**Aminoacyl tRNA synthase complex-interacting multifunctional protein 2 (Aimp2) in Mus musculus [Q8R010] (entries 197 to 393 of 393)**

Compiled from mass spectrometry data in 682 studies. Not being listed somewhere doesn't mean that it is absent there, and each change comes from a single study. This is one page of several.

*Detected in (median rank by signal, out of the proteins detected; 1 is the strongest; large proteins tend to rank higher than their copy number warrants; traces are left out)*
jejunum | no. 1800 of 5400 (3 studies, 1800 to 1900)
bone marrow-derived dendritic cells | no. 1300 of 2900 (2 studies, 1100 to 1600)
B cells | no. 1900 of 6000 (3 studies, 1400 to 1900)
pulmonary artery smooth muscle cells | no. 1200 of 2200 (1 study)
cortical projection neurons | no. 940 of 1400 (1 study)
retina | no. 1700 of 4500 (9 studies, middle half 1600 to 1800)
Th2 cells | no. 2100 of 7200 (2 studies, 1700 to 2600)
gonadal adipose tissue | no. 2000 of 6400 (1 study)
late 1-cell embryo | no. 1800 of 5200 (2 studies, 1400 to 2200)
lymph node T cells | no. 2100 of 7000 (1 study)
metaphase II oocytes | no. 1000 of 1600 (1 study)
nucleus accumbens | no. 1600 of 3600 (2 studies, 1300 to 1800)
gastric epithelial cells | no. 1700 of 4400 (1 study)
bone marrow-derived macrophages (Mus musculus with Mycobacterium avium) | no. 1200 of 2100 (1 study)
osteoclasts | no. 1500 of 3400 (1 study)
naive CD4+ T cells | no. 1600 of 3800 (3 studies, 1400 to 2400)
cardiac outflow tract | no. 2100 of 6200 (1 study)
skin | no. 2000 of 5500 (2 studies, 1700 to 2200)
immortalized bone marrow-derived macrophages | no. 1800 of 4400 (5 studies, 460 to 2100)
EpH4 cells | no. 1100 of 1800 (1 study)
cortical cultures (Mus musculus with Human alphaherpesvirus 1) | no. 1700 of 4100 (1 study)
hypothalamus | no. 2100 of 6300 (5 studies, 1800 to 3300)
brain | no. 2000 of 5600 (35 studies, middle half 1800 to 2400)
bone marrow pro/pre-B cells | no. 1800 of 4200 (1 study)
spleen B cells | no. 2100 of 5900 (2 studies, 1700 to 2500)
sperm | no. 1800 of 4200 (3 studies, 1800 to 1900)
alveolar macrophages | no. 1700 of 4000 (1 study)
spinal cord stem cell cultures | no. 1900 of 4900 (1 study)
thalamus | no. 2600 of 8800 (1 study)
splenic CD4+ T cells | no. 1100 of 1700 (1 study)
back skin | no. 1700 of 3600 (1 study)
mini-oocytes | no. 2200 of 6000 (1 study)
muscle stem cells | no. 2100 of 5900 (2 studies, 1900 to 2400)
reprogrammed hepatocytes | no. 1700 of 3800 (1 study)
cerebellum | no. 2200 of 6000 (7 studies, 980 to 2800)
peritoneal exudate cells | no. 2000 of 4700 (1 study)
prefrontal cortex | no. 2100 of 5600 (4 studies, 1500 to 2400)
superior mesenteric artery | no. 1400 of 2400 (1 study)
Y1 cells | no. 1700 of 3400 (1 study)
brown adipose tissue | no. 2000 of 4700 (8 studies, middle half 1800 to 2300)
lung | no. 2200 of 5700 (18 studies, middle half 1600 to 2300)
bone marrow-derived dendritic cells (Mus musculus with Murine coronavirus) | no. 1500 of 2600 (1 study)
brainstem | no. 2100 of 5000 (2 studies, 1300 to 2900)
hippocampal slice culture | no. 1200 of 1800 (1 study)
aorta | no. 2000 of 4800 (1 study)
tail tendon | no. 1400 of 2300 (1 study)
nucleus pulposus | no. 1900 of 4300 (1 study)
forepaw | no. 1800 of 3500 (1 study)
blood myeloid cells | no. 2300 of 6000 (1 study)
cortico-hippocampal neurons | no. 1800 of 3800 (1 study)
brain endothelial cells | no. 2200 of 5500 (3 studies, 1900 to 2400)
tendon | no. 1600 of 3000 (2 studies, 1600 to 1700)
liver endothelial cells | no. 1900 of 4100 (1 study)
olfactory bulb | no. 1800 of 3600 (3 studies, 1500 to 1900)
bone marrow neutrophils | no. 1900 of 3700 (4 studies, 560 to 2300)
adipose tissue | no. 2500 of 6500 (1 study)
alveolar type 2 cells | no. 1900 of 3700 (1 study)
peripheral nerve | no. 1700 of 2900 (1 study)
primary hepatocytes | no. 2200 of 4900 (2 studies, 1100 to 3300)
liver-recruited macrophages | no. 2100 of 4600 (1 study)
kidney | no. 2300 of 5200 (21 studies, middle half 1800 to 2600)
induced regulatory T cells | no. 1900 of 3800 (1 study)
corpus callosum | no. 2300 of 5100 (2 studies, 2100 to 2400)
podocytes | no. 2400 of 5500 (2 studies, 2300 to 2400)
colon epithelial cells | no. 2200 of 4700 (5 studies, 580 to 2800)
inhibitory forebrain neurons | no. 2000 of 3800 (1 study)
kidney tubules | no. 2500 of 6100 (2 studies, 2500 to 2600)
forearm bone | no. 2600 of 6400 (1 study)
large intestine | no. 2800 of 7300 (1 study)
cerebral cortex | no. 2300 of 5000 (11 studies, middle half 2200 to 2700)
peritoneal mast cells | no. 2300 of 4700 (1 study)
subcutaneous white adipose tissue | no. 2600 of 6100 (3 studies, 2400 to 3000)
small intestine epithelium | no. 2200 of 4200 (2 studies, 1900 to 2500)
paw skin | no. 2800 of 6900 (2 studies, 2700 to 2900)
spinal cord | no. 2000 of 3500 (3 studies, 1300 to 2300)
striatum | no. 2600 of 5700 (7 studies, 1400 to 3600)
epididymal white adipose tissue | no. 2600 of 5500 (4 studies, 2200 to 2900)
astrocytes | no. 2900 of 6800 (2 studies, 2200 to 3600)
hippocampus | no. 2400 of 4500 (29 studies, middle half 1700 to 2500)
ventral tegmental area | no. 2100 of 3200 (1 study)
neural retina | no. 2900 of 6200 (2 studies, 2500 to 3400)
circle of Willis | no. 2400 of 4000 (1 study)
diaphragm | no. 2900 of 6100 (1 study)
pelvis | no. 3000 of 6100 (1 study)
glomerulus | no. 3100 of 6300 (3 studies, 2200 to 3200)
femur | no. 3200 of 6200 (1 study)
E0771 cells | no. 3200 of 6000 (1 study)
mast cells | no. 3300 of 6600 (1 study)
calvaria | no. 2800 of 4600 (1 study)
lineage-negative bone marrow cells | no. 2600 of 4000 (1 study)
cortical GFP-negative cells | no. 2600 of 3900 (2 studies, 2200 to 3100)
microglia | no. 3400 of 6100 (6 studies, 900 to 6000)
glomerular endothelial cells | no. 2800 of 4000 (1 study)
forebrain excitatory neurons | no. 3000 of 4700 (1 study)
sciatic nerve | no. 3700 of 6400 (5 studies, 1300 to 4300)
cultured hippocampal neurons | no. 3100 of 4400 (1 study)
splenic red pulp macrophages | no. 3800 of 6400 (1 study)
midbrain | no. 3400 of 5100 (1 study)
cortex | no. 4200 of 6700 (1 study)
colon epithelium (Mus musculus with Citrobacter rodentium) | no. 4200 of 6300 (1 study)
NSC-34 cells | no. 4200 of 6300 (1 study)
forebrain | no. 4800 of 7600 (1 study)

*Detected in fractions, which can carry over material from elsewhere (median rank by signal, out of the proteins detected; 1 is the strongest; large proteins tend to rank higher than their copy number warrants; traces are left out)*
brain endothelial cells, extracellular vesicles | no. 160 of 4900 (1 study)
J774 macrophages, light membranes | no. 260 of 3100 (1 study)
neocortex, 80S ribosomes | no. 260 of 2200 (1 study)
cortical neurons, membranes | no. 280 of 1900 (1 study)
liver, post-nuclear supernatant | no. 490 of 3800 (1 study)
C2C12 cells, cytoplasm | no. 800 of 6900 (1 study)
mesothelial cells, cytosol | no. 650 of 4200 (1 study)
small intestinal epithelial cells, cytosol | no. 730 of 4900 (1 study)
neocortex, polysomes | no. 460 of 2000 (1 study)
hepatic stellate cells, cytosol | no. 610 of 3100 (1 study)
embryonic stem cells, cytosol | no. 640 of 3300 (1 study)
cancer-associated fibroblasts, culture medium | no. 680 of 3400 (1 study)
embryonic stem cells, mitotic chromosomes | no. 680 of 3100 (1 study)
embryonic fibroblasts, chromatin gradient fraction 2 | no. 540 of 1900 (1 study)
bone marrow, cytoplasm | no. 1100 of 7300 (1 study)
liver, membranes | no. 780 of 3500 (1 study)
heart, decellularized extracellular matrix | no. 730 of 2600 (1 study)
cerebral cortex, cytosol | no. 1300 of 8200 (1 study)
liver, nuclear extract | no. 1200 of 6500 (1 study)
frontal cortex, synaptosomes | no. 830 of 3000 (1 study)
iKras PDAC cells, OOPS organic phase | no. 810 of 2800 (1 study)
hippocampus, cytosol | no. 1400 of 7800 (1 study)
embryonic stem cells, nucleus | no. 1200 of 5400 (2 studies, 840 to 1500)
gastrocnemius muscle, soluble fraction | no. 1100 of 4300 (1 study)
lung, nuclear extract | no. 1500 of 7400 (1 study)
embryonic fibroblasts, membranes | no. 1100 of 3700 (1 study)
mesothelial cells, membranes | no. 1400 of 6000 (1 study)
MH-S cells, extracellular vesicles | no. 1300 of 4300 (1 study)
bone marrow neutrophils, neutrophil extracellular traps | no. 1400 of 4600 (1 study)
kidney, nuclear extract | no. 1800 of 7200 (1 study)
gonadal white adipocytes, culture medium | no. 1900 of 6900 (1 study)
brain microvessels, microvascular fragments | no. 2600 of 9100 (1 study)

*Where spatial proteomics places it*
cytosol | RAW264.7 cells
cytoplasm | liver

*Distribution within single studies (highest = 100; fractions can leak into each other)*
thymus 100, spleen 64, lung 24, kidney 20
BV-2 cells 100, cultured microglia 40, microglia 17
liver 100, kidney 72, brain 57
bone marrow 100, spleen 91, skeletal muscle 53, lung 38, down to kidney 6
dorsal root ganglion 100, paw skin 36, dorsal spinal cord 23, sciatic nerve 18
fractions of neural stem cells: cytosol 100, whole 56, nucleus 15
fractions of 4T1 cells: large extracellular vesicles 100, 2800 g pellet 64, blebbisomes 57, small extracellular vesicles 42, down to motile vesicles 6

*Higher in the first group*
LPS + IL-4 stimulation vs naive, in primary B cells from mouse lymph nodes, activated in culture: 1.9x (n=3)
LPS and IL-4 (24 h) vs naive, in CD19+ B cells sorted from lymph nodes of adult C57BL/6 mice: 2.1x (n=3)
anti-CD40 (40 h) vs naive, in B cells purified from lymph nodes of adult C57BL/6 mice: 1.5x (n=3)
anti-CD40 + IL-4 (40 h) vs naive, in B cells purified from lymph nodes of adult C57BL/6 mice: 2.9x (n=3)
anti-IgM (40 h) vs naive, in B cells purified from lymph nodes of adult C57BL/6 mice: 2.2x (n=3)
anti-IgM + anti-CD40 (40 h) vs naive, in B cells purified from lymph nodes of adult C57BL/6 mice: 2.8x (n=3); this study has 2 more such comparisons
CPT1 inhibitor vs none, both under mTOR inhibitor for 5 days, in single pre-implantation mouse embryos: 3.1x (n=4)
leukemia with heterozygous mutant IL7R vs control pro/pre-B cells, in sorted CD45-intermediate B220-intermediate IgM-negative pro- and pre-B cell precursors from bone marrow of mice: 1.6x (n=3)
CD3/CD28 activation for 48 h vs non-stimulated, empty vector, in primary CD4+ T cells from mice transduced with an empty vector: 1.8x (n=4)
CD3/CD28 stimulation for 48 h vs not stimulated, Foxk1 knockout, in CD8+ T cells from wild-type mice: 2.7x (n=4)
day 3 vs day 0 of reprogramming, wild-type, in mouse embryonic fibroblasts and early iPSC colonies during reprogramming with Yamanaka factors: 1.7x (n=3)
day 3 vs day 0 of reprogramming, CYLD-deficient, in mouse embryonic fibroblasts and early iPSC colonies during reprogramming with Yamanaka factors: 1.6x (n=3)
serum/LIF steady state vs 2iL ground state, in mouse E14Tg2a embryonic stem cells: 1.6x (n=3)
24 h activation with anti-CD3/CD28 vs resting, young mice, in naive CD4+ T cells purified from spleens of mice: 2.2x (n=3)
activated (CD11a-positive) vs control (CD11a-negative) CD4+ T cells, in P2rx7 knockout mice, in flow-sorted splenic CD4+ T cells from Plasmodium chabaudi-infected mice at day 6 of infection: 1.9x (n=3)

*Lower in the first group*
rapamycin vs no rapamycin, both with anti-IgM + anti-CD40 + IL-4, in primary B cells from mouse lymph nodes, activated in culture: 1.6x (n=3)
mTOR inhibitor (5 days) vs normal E4.5, in single pre-implantation mouse embryos: 3.8x (n=4)
COX10 knockout vs wild type, in gastrocnemius muscle of adult male mice: 1.8x (n=3)
Apc/Smad4 intestinal cancer cachexia vs wild-type littermates, females, in liver of C57BL/6N-background mice: 1.3x (n=2)
liver-specific Lonp1 knockout vs wild type, in liver of mice: 1.7x (n=3)
tirapazamine-resistant subline (kept in 5 µM tirapazamine) vs parental line, in mouse MH22a hepatoma cells: 1.4x (n=3)
p300/CBP double knockout (day 5) vs wild type, in tibialis anterior skeletal muscle of adult mice: 1.6x (n=3)
C26 cancer cachexia vs saline-injected control, in myofibrillar fraction of gastrocnemius muscle of male CD2F1 mice: quantified only in Control (n=6)
exercise training vs sedentary, in triceps muscle of mice: 1.7x (n=5)

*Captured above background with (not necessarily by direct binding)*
TurboID-expressing cells vs untransduced cells, both with biotin and PBS, in streptavidin pull-downs of biotinylated proteins from BV-2 mouse microglia expressing TurboID alone vs streptavidin pull-downs of biotinylated proteins from untransduced BV-2 mouse microglia: 3.5x (n=3)
Twinkle-APEX2 vs empty vector, in APEX2 proximity-labelling streptavidin pull-downs from mouse C2C12 myoblasts: quantified only in Twinkle-APEX2 (n=3)
Advillin-Cre TurboID vs Cre-negative control, both given biotin water, in streptavidin pull-downs from L3-L5 dorsal root ganglia of adult mice fed biotin water: quantified only in TurboID neurons (n=8)
Biotin-pd7SK pull-down vs scrambled Biotin-scr control, in streptavidin pull-downs with biotinylated RNA oligonucleotides from lysate of mouse NSC-34 cells: 170x (n=3)
R3 peptide pull-down vs A3 control peptide pull-down, in pull-downs with biotinylated peptides from sciatic nerve axoplasm of mice: quantified only in R3 peptide (n=3)
B2 SINE 5' fragment RNA pull-down vs biotin-only pull-down, in sciatic nerve axoplasm of mice, pulled down with biotinylated RNA: 3.8x (n=3)
B2 SINE 3' fragment RNA pull-down vs biotin-only pull-down, in sciatic nerve axoplasm of mice, pulled down with biotinylated RNA: 3x (n=3)
Anxa1-Cre APEX2 pull-down vs Cre-negative control, Lrrk2 G2019S vehicle, in streptavidin pull-downs of APEX2-biotinylated proteins from the substantia nigra pars compacta of adult mice with Anxa1-Cre-targeted dopamine neurons: quantified only in G2019S vehicle (n=3)

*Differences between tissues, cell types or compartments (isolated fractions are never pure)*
MoVes vs small EVs, in extracellular vesicles from mouse 4T1 breast cancer cells: 6.4x lower (n=3)
MoVes vs large EVs, in extracellular vesicles from mouse 4T1 breast cancer cells: 19x lower (n=3)
brain capillary fraction vs whole brain lysate, in Mus musculus: 1.7x lower (n=4)
isolated brain endothelial cells vs full brain tissue, in Mus musculus: 1.7x lower (n=4)
dentate gyrus granule cells vs CA pyramidal cells, in Mus musculus: 1.8x lower (n=2)
dorsal spinal cord vs dorsal root ganglia, in Mus musculus: 4.1x lower (n=6)
kidney vs liver, ZT4, in Mus musculus nuclear extract: 1.8x lower (n=3)
kidney vs liver, ZT7, in Mus musculus nuclear extract: 1.8x lower (n=3)
liver vs brain, in Mus musculus: 1.5x higher (n=2)
liver vs brain, in Mus musculus: 1.7x higher (n=2)
lung vs liver, ZT7, in Mus musculus nuclear extract: 1.9x lower (n=3)
lung vs liver, ZT10, in Mus musculus nuclear extract: 2.2x lower (n=3)
nucleus vs whole cell input, in mouse neural stem cells: 3.7x lower (n=4)
nucleus vs cytosol, in mouse neural stem cells: 6.7x lower (n=4)
preCFU-E vs preMegE, both wild type, in Mus musculus: 1.7x higher (n=3)
exosomes vs parental cell lysate, in Mus musculus T-cell blasts: 2.3x lower (n=3)
tendon vs central muscle, in soleus muscle of mice, dissected into parts: 2.4x lower (n=4)
tendon vs muscle-tendon junction, in soleus muscle of mice, dissected into parts: 2.3x lower (n=4)

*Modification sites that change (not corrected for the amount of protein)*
S36 phosphorylation (Q8R010): JAK2 V617F vs wild-type JAK2, both untreated, in mouse Ba/F3 pro-B cells expressing JAK2: 1.7x higher (n=4)
S36 phosphorylation (Q8R010): TrkC D240A;D242A knock-in vs wild type, in cortex of 4-6 week-old mice: 1.4x higher (n=4)
S36 phosphorylation (Q8R010): Fgfr2 lacking exon 18 fused to Bicc1 vs full-length Fgfr2 fused to Bicc1, in mouse NMuMG mammary epithelial cells stably expressing the indicated construct: 1.7x lower (n=3)
T82 phosphorylation (Q8R010): 32 °C vs 37 °C, both in 350 mOsm/l medium, in quiescent primary lung fibroblasts from mice, grown to confluence in culture: 1.5x lower (n=2)